## AFDN (Uncharacterized protein) in Cavia porcellus

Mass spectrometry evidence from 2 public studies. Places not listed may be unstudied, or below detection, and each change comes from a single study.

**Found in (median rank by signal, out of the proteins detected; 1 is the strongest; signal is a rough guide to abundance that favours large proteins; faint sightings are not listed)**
retina [#480 of 6600 (1 study)]
choroid [#1100 of 6700 (1 study)]
sclera [#3100 of 6100 (1 study)]

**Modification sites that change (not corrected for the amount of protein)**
S147 phosphorylation (XP_013004305.1): aortic constriction plus isoproterenol heart failure vs sham control — left ventricle free wall of guinea pig hearts — 1.5-fold higher (n=4)